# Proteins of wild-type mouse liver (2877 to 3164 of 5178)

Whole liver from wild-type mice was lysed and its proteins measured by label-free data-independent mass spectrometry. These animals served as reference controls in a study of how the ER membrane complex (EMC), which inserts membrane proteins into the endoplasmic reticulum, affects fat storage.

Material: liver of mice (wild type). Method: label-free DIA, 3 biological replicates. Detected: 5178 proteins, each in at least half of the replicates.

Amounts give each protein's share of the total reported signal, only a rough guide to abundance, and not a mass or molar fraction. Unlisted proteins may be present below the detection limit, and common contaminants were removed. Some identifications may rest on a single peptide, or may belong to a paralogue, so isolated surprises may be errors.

Rank	Symbol	Protein name	Share (ppm)	Found in
2877	Prkra	Interferon-inducible double-stranded RNA-dependent protein kinase activator A	16	3/3
2878	Sdsl	Serine dehydratase-like	16	3/3
2879	Ap3s1	AP-3 complex subunit sigma-1	16	3/3
2880	Cbx1	Chromobox protein homolog 1	16	3/3
2881	Adap2	Arf-GAP with dual PH domain-containing protein 2	16	3/3
2882	Arglu1	Arginine and glutamate-rich protein 1	16	3/3
2883	Nmnat1	Nicotinamide/nicotinic acid mononucleotide adenylyltransferase 1	16	3/3
2884	Dag1	Dystroglycan 1	16	3/3
2885	Cul3	Cullin-3	16	3/3
2886	Larp4	La-related protein 4	16	3/3
2887	Itpr1/Itpr2	Inositol 1,4,5-trisphosphate-gated calcium channel ITPR1	16	3/3
2888	Elp3	Elongator complex protein 3	16	3/3
2889	Tjp3/Tjp2	Tight junction protein ZO-3	16	3/3
2890	Gpaa1	GPI-anchor transamidase component GPAA1	16	3/3
2891	C1rl	Complement C1r subcomponent-like protein	16	3/3
2892	Dnase2	Deoxyribonuclease-2-alpha	16	3/3
2893	Nae1	NEDD8-activating enzyme E1 regulatory subunit	16	3/3
2894	Mlxipl	Carbohydrate-responsive element-binding protein	16	3/3
2895	Tprkb	EKC/KEOPS complex subunit Tprkb	16	3/3
2896	Sqstm1	Sequestosome-1	16	3/3
2897	Yipf4	Protein YIPF4	16	3/3
2898	Cadm1	Cell adhesion molecule 1	16	3/3
2899	Zfpl1	Zinc finger protein-like 1	16	3/3
2900	Sf3a2	Splicing factor 3A subunit 2	16	3/3
2901	Atpaf2	ATP synthase mitochondrial F1 complex assembly factor 2	16	3/3
2902	Ube2z	Ubiquitin-conjugating enzyme E2 Z	16	3/3
2903	Papss1	Bifunctional 3'-phosphoadenosine 5'-phosphosulfate synthase 1	16	3/3
2904	Sorbs3	Vinexin	16	3/3
2905	Tbc1d15	TBC1 domain family member 15	16	3/3
2906	Rraga	Ras-related GTP-binding protein A	16	3/3
2907	Dgat1	Diacylglycerol O-acyltransferase 1	16	3/3
2908	Ube2r2	Ubiquitin-conjugating enzyme E2 R2	16	3/3
2909	Rap2c	Ras-related protein Rap-2c	15	3/3
2910	Mrpl55	Large ribosomal subunit protein mL55	15	3/3
2911	Frk	Tyrosine-protein kinase FRK	15	3/3
2912	Fhip2a	FHF complex subunit HOOK interacting protein 2A	15	3/3
2913	Etnk2	Ethanolamine kinase 2	15	3/3
2914	Cmtm6	CKLF-like MARVEL transmembrane domain-containing protein 6	15	3/3
2915	Abcb8	Mitochondrial potassium channel ATP-binding subunit	15	3/3
2916	Strn	Striatin	15	3/3
2917	Coa3	Cytochrome c oxidase assembly factor 3 homolog, mitochondrial	15	3/3
2918	Osbpl9	Oxysterol-binding protein-related protein 9	15	3/3
2919	Glg1	Golgi apparatus protein 1	15	3/3
2920	Hint3	Adenosine 5'-monophosphoramidase HINT3	15	3/3
2921	Itgal	Integrin alpha-L	15	3/3
2922	Apoa5	Apolipoprotein A-V	15	3/3
2923	Ccdc93	Coiled-coil domain-containing protein 93	15	3/3
2924	Eny2	Transcription and mRNA export factor ENY2	15	3/3
2925	Serpina3m	Serine protease inhibitor A3M	15	3/3
2926	Crp	C-reactive protein	15	3/3
2927	Pard3	Partitioning defective 3 homolog	15	3/3
2928	Epb41l2	Band 4.1-like protein 2	15	3/3
2929	Nedd4l	E3 ubiquitin-protein ligase NEDD4-like	15	3/3
2930	Mrpl27	Large ribosomal subunit protein bL27m	15	3/3
2931	Scyl2	SCY1-like protein 2	15	3/3
2932	Snx27	Sorting nexin-27	15	3/3
2933	Trappc4	Trafficking protein particle complex subunit 4	15	3/3
2934	Asrgl1	Isoaspartyl peptidase/L-asparaginase	15	3/3
2935	Dpp9	Dipeptidyl peptidase 9	15	3/3
2936	Sae1	SUMO-activating enzyme subunit 1	15	3/3
2937	Vps13c	Intermembrane lipid transfer protein VPS13C	15	3/3
2938	Scamp1	Secretory carrier-associated membrane protein 1	15	3/3
2939	Ube2l6	Ubiquitin/ISG15-conjugating enzyme E2 L6	15	3/3
2940	Sh3bgrl2	SH3 domain-binding glutamic acid-rich-like protein 2	15	3/3
2941	Atp6v1g1	V-type proton ATPase subunit G 1	15	3/3
2942	Arfgap1	ADP-ribosylation factor GTPase-activating protein 1	15	3/3
2943	Fdx2	Ferredoxin-2, mitochondrial	15	3/3
2944	Gpr182	G-protein coupled receptor 182	15	3/3
2945	Ncbp2	Nuclear cap-binding protein subunit 2	15	3/3
2946	Akt1/Akt2	RAC-alpha serine/threonine-protein kinase	15	3/3
2947	Pafah1b3	Platelet-activating factor acetylhydrolase IB subunit alpha1	15	3/3
2948	Rbm17	Splicing factor 45	15	3/3
2949	Rab35	Ras-related protein Rab-35	15	3/3
2950	Arpp19	cAMP-regulated phosphoprotein 19	15	3/3
2951	Nebl	Nebulette	15	3/3
2952	Ap4e1	AP-4 complex subunit epsilon-1	15	3/3
2953	Mrpl32	Large ribosomal subunit protein bL32m	15	3/3
2954	Acot9	Acyl-coenzyme A thioesterase 9, mitochondrial	15	3/3
2955	Inpp1	Inositol polyphosphate 1-phosphatase	15	3/3
2956	Gnaq	Guanine nucleotide-binding protein G(q) subunit alpha	15	3/3
2957	Smc1a	Structural maintenance of chromosomes protein 1A	15	3/3
2958	Bnip3	BCL2/adenovirus E1B 19 kDa protein-interacting protein 3	15	3/3
2959	Hdgfl2	Hepatoma-derived growth factor-related protein 2	15	3/3
2960	Nr3c1	Glucocorticoid receptor	15	3/3
2961	Ankle2	Ankyrin repeat and LEM domain-containing protein 2	15	3/3
2962	Gtpbp1	GTP-binding protein 1	15	3/3
2963	Dcun1d1	DCN1-like protein 1	15	3/3
2964	Stab2	Stabilin-2	15	3/3
2965	Osbpl11	Oxysterol-binding protein-related protein 11	15	3/3
2966	Mob2	MOB kinase activator 2	15	3/3
2967	Agfg1	Arf-GAP domain and FG repeat-containing protein 1	15	3/3
2968	Nectin2	Nectin-2	15	3/3
2969	Snrpc	U1 small nuclear ribonucleoprotein C	15	3/3
2970	Prmt1	Protein arginine N-methyltransferase 1	15	3/3
2971	Nck1	SH2/SH3 adapter protein Nck1	15	3/3
2972	Rap2a	Ras-related protein Rap-2a	15	3/3
2973	Nnmt	Nicotinamide N-methyltransferase	14	3/3
2974	Trim32	E3 ubiquitin-protein ligase TRIM32	14	3/3
2975	Pcnp	PEST proteolytic signal-containing nuclear protein	14	3/3
2976	Arhgap17	Rho GTPase-activating protein 17	14	3/3
2977	Fxr2	RNA-binding protein FXR2	14	3/3
2978	Gadd45gip1	Large ribosomal subunit protein mL64	14	3/3
2979	Dtnb	Dystrobrevin beta	14	3/3
2980	Nt5e	5'-nucleotidase	14	3/3
2981	Rai14	Ankycorbin	14	3/3
2982	Pi4k2a	Phosphatidylinositol 4-kinase type 2-alpha	14	3/3
2983	Rmnd1	Required for meiotic nuclear division protein 1 homolog	14	3/3
2984	Inpp5f	Phosphatidylinositide phosphatase SAC2	14	3/3
2985	Zbtb20	Zinc finger and BTB domain-containing protein 20	14	3/3
2986	Slc4a4	Electrogenic sodium bicarbonate cotransporter 1	14	3/3
2987	Ighg/Ighg2a	Ig gamma-2A chain C region, A allele	14	3/3
2988	Abraxas2	BRISC complex subunit Abraxas 2	14	3/3
2989	Arhgef12	Rho guanine nucleotide exchange factor 12	14	3/3
2990	Lcat	Phosphatidylcholine-sterol acyltransferase	14	3/3
2991	Col4a2	Collagen alpha-2(IV) chain	14	3/3
2992	Lars2	Probable leucine--tRNA ligase, mitochondrial	14	3/3
2993	Aqp8	Aquaporin-8	14	3/3
2994	Atp5pf	ATP synthase peripheral stalk subunit F6, mitochondrial	14	3/3
2995	Ptpn1	Tyrosine-protein phosphatase non-receptor type 1	14	3/3
2996	Rdh13	Retinol dehydrogenase 13	14	3/3
2997	Tor1a	Torsin-1A	14	3/3
2998	Skp2	S-phase kinase-associated protein 2	14	2/3
2999	Dusp23	Dual specificity protein phosphatase 23	14	3/3
3000	Tmem86b	Lysoplasmalogenase TMEM86B	14	3/3
3001	Nemf	Ribosome quality control complex subunit NEMF	14	3/3
3002	Arrb1	Beta-arrestin-1	14	3/3
3003	Appl1	DCC-interacting protein 13-alpha	14	3/3
3004	Gng12	Guanine nucleotide-binding protein G(I)/G(S)/G(O) subunit gamma-12	14	3/3
3005	Cfi	Complement factor I	14	3/3
3006	Sart3	Spliceosome associated factor 3, U4/U6 recycling protein	14	3/3
3007	Tubg1	Tubulin gamma-1 chain	14	3/3
3008	Kdelr1	ER lumen protein-retaining receptor 1	14	3/3
3009	Bola2	BolA-like protein 2	14	3/3
3010	Bin1	Myc box-dependent-interacting protein 1	14	3/3
3011	Slc39a4	Zinc transporter ZIP4	14	3/3
3012	Osbpl2	Oxysterol-binding protein-related protein 2	14	3/3
3013	Cert1	Ceramide transfer protein	14	3/3
3014	Rheb	GTP-binding protein Rheb	14	3/3
3015	Tfb1m	Dimethyladenosine transferase 1, mitochondrial	14	3/3
3016	Ldhb	L-lactate dehydrogenase B chain	14	3/3
3017	Hs1bp3	HCLS1-binding protein 3	14	3/3
3018	Hcfc1	Host cell factor 1	14	3/3
3019	Lrrc40	Leucine-rich repeat-containing protein 40	14	3/3
3020	Rab3gap2	Rab3 GTPase-activating protein non-catalytic subunit	14	3/3
3021	Ppp3ca	Protein phosphatase 3 catalytic subunit alpha	14	3/3
3022	Nub1	NEDD8 ultimate buster 1	14	3/3
3023	Uck1	Uridine-cytidine kinase 1	14	3/3
3024	Abhd12	Lysophosphatidylserine lipase ABHD12	14	3/3
3025	Atg4b	Cysteine protease ATG4B	14	3/3
3026	Myadm	Myeloid-associated differentiation marker	14	3/3
3027	Cpsf3	Cleavage and polyadenylation specificity factor subunit 3	14	3/3
3028	Akt2	RAC-beta serine/threonine-protein kinase	14	3/3
3029	Ppfibp2/Ppfibp1	Liprin-beta-2	14	3/3
3030	Dcn	Decorin	14	3/3
3031	Supv3l1	ATP-dependent RNA helicase SUPV3L1, mitochondrial	14	3/3
3032	Ppp2r5a	Serine/threonine-protein phosphatase 2A 56 kDa regulatory subunit alpha isoform	14	3/3
3033	Map1lc3b	Microtubule-associated protein 1 light chain 3 beta	14	3/3
3034	Angptl6	Angiopoietin-related protein 6	14	3/3
3035	Pisd	Phosphatidylserine decarboxylase proenzyme, mitochondrial	14	3/3
3036	Lims1	LIM and senescent cell antigen-like-containing domain protein 1	14	3/3
3037	Ppp6r3	Serine/threonine-protein phosphatase 6 regulatory subunit 3	14	3/3
3038	Acp2	Lysosomal acid phosphatase	14	3/3
3039	Ptma	Prothymosin alpha	14	3/3
3040	Tefm	Transcription elongation factor, mitochondrial	14	3/3
3041	Ears2	Nondiscriminating glutamyl-tRNA synthetase EARS2, mitochondrial	14	3/3
3042	Commd3	COMM domain-containing protein 3	13	3/3
3043	Psph	Phosphoserine phosphatase	13	3/3
3044	Yipf3	Protein YIPF3	13	3/3
3045	Ifitm3	Interferon-induced transmembrane protein 3	13	3/3
3046	Emilin1	EMILIN-1	13	3/3
3047	Rab43	Ras-related protein Rab-43	13	3/3
3048	Msi2	RNA-binding protein Musashi homolog 2	13	3/3
3049	Ctnnbl1	Beta-catenin-like protein 1	13	3/3
3050	Usp39	Ubiquitin carboxyl-terminal hydrolase 39	13	3/3
3051	Vps35l	VPS35 endosomal protein-sorting factor-like	13	3/3
3052	Arih1	E3 ubiquitin-protein ligase ARIH1	13	3/3
3053	Camk2d	Calcium/calmodulin-dependent protein kinase type II subunit delta	13	3/3
3054	Vps26c	Vacuolar protein sorting-associated protein 26C	13	3/3
3055	Hectd1	E3 ubiquitin-protein ligase HECTD1	13	3/3
3056	Ighg1	Ig gamma-1 chain C region secreted form	13	3/3
3057	Brcc3	Lys-63-specific deubiquitinase BRCC36	13	3/3
3058	Xrcc5	X-ray repair cross-complementing protein 5	13	3/3
3059	Smap1	Stromal membrane-associated protein 1	13	3/3
3060	Tmed1	Transmembrane emp24 domain-containing protein 1	13	3/3
3061	Fuca1	Tissue alpha-L-fucosidase	13	3/3
3062	Ube3a	Ubiquitin-protein ligase E3A	13	3/3
3063	Retreg2	Reticulophagy regulator 2	13	3/3
3064	Ccdc124	Coiled-coil domain-containing protein 124	13	3/3
3065	Ghdc	GH3 domain-containing protein	13	3/3
3066	Glmp	Glycosylated lysosomal membrane protein	13	3/3
3067	Tspan9	Tetraspanin-9	13	3/3
3068	Ubl5	Ubiquitin-like protein 5	13	3/3
3069	Akr1b7/Akr1b8	Aldo-keto reductase family 1 member B7	13	3/3
3070	Magix	PDZ domain-containing protein MAGIX	13	3/3
3071	Acmsd	2-amino-3-carboxymuconate-6-semialdehyde decarboxylase	13	3/3
3072	Ecm1	Extracellular matrix protein 1	13	3/3
3073	Ppp2r5e	Serine/threonine-protein phosphatase 2A 56 kDa regulatory subunit epsilon isoform	13	3/3
3074	Tiprl	TIP41-like protein	13	3/3
3075	Mrpl44	Large ribosomal subunit protein mL44	13	3/3
3076	Bdh2	Dehydrogenase/reductase SDR family member 6	13	3/3
3077	Dync1li2	Cytoplasmic dynein 1 light intermediate chain 2	13	3/3
3078	Mrps18c	Small ribosomal subunit protein bS18m	13	3/3
3079	Fmo4	Dimethylaniline monooxygenase [N-oxide-forming] 4	13	3/3
3080	Ubqln2	Ubiquilin-2	13	3/3
3081	Tppp	Tubulin polymerization-promoting protein	13	3/3
3082	Rock1/Rock2	Rho-associated protein kinase 1	13	3/3
3083	Tor1b	Torsin-1B	13	3/3
3084	Qki	KH domain-containing RNA-binding protein QKI	13	3/3
3085	Ggt5	Glutathione hydrolase 5 proenzyme	13	3/3
3086	Abcf3	ATP-binding cassette sub-family F member 3	13	3/3
3087	Rragc	Ras-related GTP-binding protein C	13	3/3
3088	Ebpl	Emopamil-binding protein-like	13	3/3
3089	Vma22	Vacuolar ATPase assembly protein VMA22	13	3/3
3090	Otud6b	Deubiquitinase OTUD6B	13	3/3
3091	Fbxo6	F-box only protein 6	13	3/3
3092	Akr1b8	Aldose reductase-related protein 2	13	3/3
3093	H3c1/H3c2	Histone H3.1	13	3/3
3094	Dnajb1	DnaJ homolog subfamily B member 1	13	3/3
3095	Nhlrc2	NHL repeat-containing protein 2	13	3/3
3096	Nup155	Nuclear pore complex protein Nup155	13	3/3
3097	Dnajc8	DnaJ homolog subfamily C member 8	13	3/3
3098	Higd1a	HIG1 domain family member 1A, mitochondrial	13	3/3
3099	Pin1	Peptidyl-prolyl cis-trans isomerase NIMA-interacting 1	13	3/3
3100	Npl	N-acetylneuraminate lyase	13	3/3
3101	Myo1e/Myo1f	Unconventional myosin-Ie	13	3/3
3102	Cdc42bpa/Cdc42bpb	Serine/threonine-protein kinase MRCK alpha	13	3/3
3103	Os9	Protein OS-9	13	3/3
3104	Gosr1	Golgi SNAP receptor complex member 1	13	3/3
3105	Arfgef1	Brefeldin A-inhibited guanine nucleotide-exchange protein 1	13	3/3
3106	Eif2d	Eukaryotic translation initiation factor 2D	13	3/3
3107	Tmem106b	Transmembrane protein 106B	13	3/3
3108	Luc7l	Putative RNA-binding protein Luc7-like 1	13	3/3
3109	Hdac6	Protein deacetylase HDAC6	13	3/3
3110	Cldn3	Claudin-3	13	3/3
3111	Ago2/Ago1	Protein argonaute-2	13	3/3
3112	Mbnl1	Muscleblind-like protein 1	13	3/3
3113	Stat5b	Signal transducer and activator of transcription 5B	13	3/3
3114	Atp6v1c1	V-type proton ATPase subunit C 1	13	3/3
3115	Slk	STE20-like serine/threonine-protein kinase	13	3/3
3116	Smc3	Structural maintenance of chromosomes protein 3	13	3/3
3117	Xrcc6	X-ray repair cross-complementing protein 6	13	3/3
3118	Prpf40a	Pre-mRNA-processing factor 40 homolog A	13	3/3
3119	Pde12	2',5'-phosphodiesterase 12	13	3/3
3120	Coro1a	Coronin-1A	13	3/3
3121	Ube2v2	Ubiquitin-conjugating enzyme E2 variant 2	13	3/3
3122	Fip1l1	Pre-mRNA 3'-end-processing factor FIP1	13	3/3
3123	Reep3	Receptor expression-enhancing protein 3	13	3/3
3124	Smarca5	SWI/SNF-related matrix-associated actin-dependent regulator of chromatin subfamily A member 5	13	3/3
3125	Als2	Alsin	13	3/3
3126	Slc3a2	Amino acid transporter heavy chain SLC3A2	13	3/3
3127	Ctbp1	C-terminal-binding protein 1	13	3/3
3128	Farp1	FERM, ARHGEF and pleckstrin domain-containing protein 1	13	3/3
3129	Zc3h14	Zinc finger CCCH domain-containing protein 14	13	3/3
3130	Dynlt3	Dynein light chain Tctex-type 3	13	3/3
3131	Pggt1b	Geranylgeranyl transferase type-1 subunit beta	13	3/3
3132	Otulin	Ubiquitin thioesterase otulin	13	3/3
3133	Pml	Protein PML	13	3/3
3134	Gatm	Glycine amidinotransferase, mitochondrial	13	3/3
3135	Mtif3	Translation initiation factor IF-3, mitochondrial	13	3/3
3136	Myo1d	Unconventional myosin-Id	13	3/3
3137	Xpot	Exportin-T	13	3/3
3138	Elp2	Elongator complex protein 2	13	3/3
3139	St3gal4	CMP-N-acetylneuraminate-beta-galactosamide-alpha-2,3-sialyltransferase 4	13	3/3
3140	Abca8b	ABC-type organic anion transporter ABCA8B	13	3/3
3141	Pld4	5'-3' exonuclease PLD4	13	3/3
3142	Jpt2	Jupiter microtubule associated homolog 2	12	3/3
3143	Rabgap1l	Rab GTPase-activating protein 1-like	12	3/3
3144	Cyp2b10	Cytochrome P450 2B10	12	3/3
3145	Fars2	Phenylalanine--tRNA ligase, mitochondrial	12	3/3
3146	Cyrib	CYFIP-related Rac1 interactor B	12	3/3
3147	Kif13a	Kinesin-like protein KIF13A	12	3/3
3148	Fuom	Fucose mutarotase	12	3/3
3149	Epm2aip1	EPM2A-interacting protein 1	12	3/3
3150	Mtpap	Poly(A) RNA polymerase, mitochondrial	12	3/3
3151	Mrps31	Small ribosomal subunit protein mS31	12	3/3
3152	Add1	Alpha-adducin	12	3/3
3153	Nup54	Nuclear pore complex protein Nup54	12	3/3
3154	Q5EBG8	Uncharacterized protein C1orf50 homolog	12	3/3
3155	Vps4a	Vacuolar protein sorting-associated protein 4A	12	3/3
3156	Znfx1	NFX1-type zinc finger-containing protein 1	12	3/3
3157	Armc10	Armadillo repeat-containing protein 10	12	3/3
3158	Stx8	Syntaxin-8	12	3/3
3159	Thoc3	THO complex subunit 3	12	3/3
3160	Timm8b	Mitochondrial import inner membrane translocase subunit Tim8 B	12	3/3
3161	Slc1a2	Excitatory amino acid transporter 2	12	3/3
3162	Baiap2	BAR/IMD domain-containing adapter protein 2	12	3/3
3163	Ptprd	Receptor-type tyrosine-protein phosphatase delta	12	3/3
3164	Cstf1	Cleavage stimulation factor subunit 1	12	3/3